Title: NADPH

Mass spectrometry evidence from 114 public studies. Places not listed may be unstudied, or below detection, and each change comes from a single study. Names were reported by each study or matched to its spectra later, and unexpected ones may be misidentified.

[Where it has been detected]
• liver (Mus musculus): 16 studies
• infected red blood cells (Plasmodium falciparum with Homo sapiens): 11 studies
• heart (Mus musculus): 7 studies
• K562 cells (Homo sapiens): 6 studies
• kidney (Mus musculus): 6 studies
• cultured cells (Escherichia coli): 5 studies
• left ventricle (Homo sapiens): 3 studies
• brain (Mus musculus): 3 studies
• liver (Rattus norvegicus): 3 studies
• cultured cells (Saccharomyces cerevisiae): 3 studies
• MCF-7 cells (Homo sapiens): 2 studies
• red blood cells (Homo sapiens): 2 studies
• CAR T cells (Homo sapiens): 2 studies
• SEM cells (Homo sapiens): 2 studies
• lung fibroblasts (Mus musculus): 2 studies
• brown adipose tissue (Mus musculus): 2 studies
• bone marrow-derived macrophages (Mus musculus): 2 studies
• whole animal (Caenorhabditis elegans): 1 study
• embryo (Danio rerio): 1 study
• larva (Danio rerio): 1 study
• liver (Danio rerio): 1 study
• glioma cells (Homo sapiens): 1 study
• small airway epithelial cells (Homo sapiens): 1 study
• small airway epithelial cells (Homo sapiens with Human metapneumovirus): 1 study
• small airway epithelial cells (Homo sapiens with Human respiratory syncytial virus): 1 study
• lung fibroblasts (Homo sapiens): 1 study
• iPSC-derived neurons (Homo sapiens): 1 study
• HepG2 cells (Homo sapiens): 1 study
• HTR-8/SVneo cells (Homo sapiens): 1 study
• OVCAR-8 cells (Homo sapiens): 1 study
• NCI/ADR-RES cells (Homo sapiens): 1 study
• HaCaT cells (Homo sapiens): 1 study
• HK-2 cells (Homo sapiens): 1 study
• 786-O cells (Homo sapiens): 1 study
• 786-M1A cells (Homo sapiens): 1 study
• 786-M2A cells (Homo sapiens): 1 study
• neutrophils (Homo sapiens): 1 study
• esophagus (Homo sapiens): 1 study
• xenograft tumor (Homo sapiens with Mus musculus): 1 study
• cortical organoids (Homo sapiens): 1 study
• skin-derived cells (Homo sapiens): 1 study
• BT-474 cells (Homo sapiens): 1 study
• U2OS cells (Homo sapiens): 1 study
• CAL-120 cells (Homo sapiens): 1 study
• HCC1806 cells (Homo sapiens): 1 study
• Hs 578T cells (Homo sapiens): 1 study
• MDA-MB-231 cells (Homo sapiens): 1 study
• MDA-MB-468 cells (Homo sapiens): 1 study
• SUM159PT cells (Homo sapiens): 1 study
• pulmonary artery smooth muscle cells (Homo sapiens): 1 study
• lymphoblastoid cells (Homo sapiens): 1 study
• MIA PaCa-2 cells (Homo sapiens): 1 study
• IMR-90 cells (Homo sapiens): 1 study
• A549 cells (Homo sapiens): 1 study
• H1299 cells (Homo sapiens): 1 study
• clear cell renal cell carcinoma (Homo sapiens): 1 study
• kidney (Homo sapiens): 1 study
• right atrium (Homo sapiens): 1 study
• right ventricle (Homo sapiens): 1 study
• cerebral cortex (Homo sapiens): 1 study
• iPSC-derived neural progenitor cells (Homo sapiens): 1 study
• 143B cells (Homo sapiens with Saccharomyces cerevisiae): 1 study
• NALM-6 cells (Homo sapiens): 1 study
• REH cells (Homo sapiens): 1 study
• PC-3 cells (Homo sapiens): 1 study
• fibroblasts (Mus musculus): 1 study
• RAW264.7 cells (Mus musculus): 1 study
• CD4+ T cells (Mus musculus): 1 study
• skeletal muscle (tibialis anterior) (Mus musculus): 1 study
• skeletal muscle (upper arm) (Mus musculus): 1 study
• hematopoietic stem and progenitor cells (Mus musculus): 1 study
• tumor-infiltrating neutrophils (Mus musculus): 1 study
• Fh1fl/fl cells (Mus musculus): 1 study
• Fh1-/- cells (Mus musculus): 1 study
• kidney epithelial cells (Mus musculus): 1 study
• lung (Mus musculus): 1 study
• cerebral cortex (Mus musculus): 1 study
• mesenchymal stem cells (Mus musculus): 1 study
• choroid plexus (Mus musculus): 1 study
• fetal brain (Mus musculus): 1 study
• fetal heart (Mus musculus): 1 study
• fetal liver (Mus musculus): 1 study
• placenta (Mus musculus): 1 study
• MEL cells (Mus musculus): 1 study
• cecum (Mus musculus): 1 study
• frontal cortex (Mus musculus): 1 study
• pancreas (Mus musculus): 1 study
• spleen (Mus musculus): 1 study
• thymus (Mus musculus): 1 study
• tongue (Mus musculus): 1 study
• bladder (Mus musculus): 1 study
• CD8+ T cells (Mus musculus): 1 study
• gastrocnemius muscle (Mus musculus): 1 study
• lung tumor-derived cell lines (Mus musculus): 1 study
• 3T3-L1 cells (Mus musculus): 1 study
• small intestine (Mus musculus): 1 study
• small cell lung cancer cells (Mus musculus): 1 study
• cortex (Mus musculus): 1 study
• hippocampus (Mus musculus): 1 study
• infected red blood cells (Plasmodium falciparum): 1 study
• retina (Rattus norvegicus): 1 study
• gastrocnemius muscle (Rattus norvegicus): 1 study
• heart (Rattus norvegicus): 1 study
• white adipose tissue (Rattus norvegicus): 1 study
• hippocampus (Rattus norvegicus): 1 study
• kidney (Rattus norvegicus): 1 study
• lung (Rattus norvegicus): 1 study
• brown adipose tissue (Rattus norvegicus): 1 study
• adult female worms (Schistosoma mansoni): 1 study
• cultured cells (Staphylococcus aureus): 1 study
• cultured cells (Trypanosoma brucei brucei): 1 study

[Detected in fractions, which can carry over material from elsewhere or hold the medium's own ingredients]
• neural progenitor cells, culture medium (Homo sapiens): 1 study
• kidney interstitial fluid, interstitial fluid (Mus musculus): 1 study
• liver interstitial fluid, interstitial fluid (Mus musculus): 1 study
• mesenchymal stem cells, cytosol (Mus musculus): 1 study
• mesenchymal stem cells, mitochondria (Mus musculus): 1 study
• reactor water, culture medium (microbial community): 1 study

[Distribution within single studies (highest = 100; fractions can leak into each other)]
• Mus musculus: liver 100, kidney 72, heart 61, lung 13

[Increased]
• MDI differentiation day 4 vs undifferentiated — mouse 3T3-L1 cells — 1.5x (n=3)
• 786-M1A ccRCC cells vs HK2 renal epithelial cells — human 786-M1A clear cell renal carcinoma metastatic cells cultured in Plasmax with 2.5% FBS vs human HK2 renal proximal tubule epithelial cells cultured in Plasmax with 2.5% FBS — 1.9x (n=12)
• 786-M2A ccRCC cells vs HK2 renal epithelial cells — human 786-M2A clear cell renal carcinoma metastatic cells cultured in Plasmax with 2.5% FBS vs human HK2 renal proximal tubule epithelial cells cultured in Plasmax with 2.5% FBS — 2.1x (n=12)
• IL-4 (20 ng/ml, 16 h) vs untreated, in wild-type — bone marrow-derived macrophages from C57BL/6J mice — 2.9x (n=4)
• lupus model vs control mice — bone marrow-derived macrophages from primary mice — 6.8x (n=5)
• 2 h after SAM withdrawal vs 0 h — SAM1 SAM2 double-knockout Saccharomyces cerevisiae cells (CEN.PK) — 2.5x (n=3)
• high-sugar diet vs normal diet, both fasted — heads of adult Drosophila melanogaster fed a high-sugar diet vs heads of adult Drosophila melanogaster fed a normal diet — 2x (n=4)
• 8TTE vs DMSO control — MACS-purified Plasmodium falciparum 3D7 infected human red blood cells at about 24 h post-invasion — 2.4x (n=9)
• chloroquine vs DMSO control — MACS-purified Plasmodium falciparum 3D7 infected human red blood cells at about 24 h post-invasion — 2.6x (n=9)
• 100 nM folic acid for 8 days vs 2,000 nM folic acid — human K562 cells — 2x (n=3)
• 0.1 uM doxorubicin (48 h) vs untreated — human MCF-7 cells — 1.9x (n=5)
• 100 nM folic acid for 2 days vs 2,000 nM folic acid — mouse erythroleukemia (MEL) cells in culture — 6.6x (n=4)
• 100 nM folic acid for 4 days vs 2,000 nM folic acid — mouse erythroleukemia (MEL) cells in culture — 7.8x (n=4)
• 100 nM folic acid for 6 days vs 2,000 nM folic acid — mouse erythroleukemia (MEL) cells in culture — 5.6x (n=3)
• 100 nM folic acid for 8 days vs 2,000 nM folic acid — mouse erythroleukemia (MEL) cells in culture — 8.5x (n=3)
• BCS plus copper chloride vs BCS alone — human NALM6 leukemia cells — 1.6x (n=3)
• cysteine-rich diet vs purified control diet — small intestine of adult mice — 3.9x (n=7)

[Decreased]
• MIPS15 (1 µM, 5 h) vs DMSO — cultured bloodstream-form Trypanosoma brucei brucei strain 427 cells — 1.9x (n=4)
• 15 h after SAM withdrawal vs 0 h — SAM1 SAM2 double-knockout Saccharomyces cerevisiae cells (CEN.PK) — 3.5x (n=3)
• TCMDC-124553 (10x IC50, 2.5 h) vs no drug — purified 3D7 Plasmodium falciparum-infected human red blood cells — 4.6x (n=3)
• high-fat diet vs chow diet — liver of adult male C57BL/6 mice — 2.1x (n=4)
• 24-month-old vs 3-month-old — liver of male C57BL/6NCrl mice — 2x (n=7)
• high-fat diet with 1.5% BHA vs high-fat diet alone — liver of adult male and female C57BL/6J mice — 5x (n=14)
• GalNAc-siChREBP vs GalNAc-siCtrl — liver of male obese-prone CD Sprague Dawley rats fed a high-fat/high-sucrose diet — 2x (n=4)
• hypoxia vs normoxia — cytosolic fraction of mouse bone marrow mesenchymal stem cells, cultured — quantified only in normoxia (n=4)
• hypoxia vs normoxia — mitochondrial fraction of mouse bone marrow mesenchymal stem cells, cultured — 2.8x (n=4)
• BCS vs vehicle — human MOLT16 leukemia cells — 1.7x (n=3)
• ASCL1-high neuroendocrine floaters vs ASCL1-low non-neuroendocrine stickers — small cell lung cancer cells derived from Rb1/Trp53 floxed (RP) mouse tumours — 1.8x (n=10)

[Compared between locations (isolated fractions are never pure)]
• lung vs heart — Mus musculus — 4.4x lower (n=7)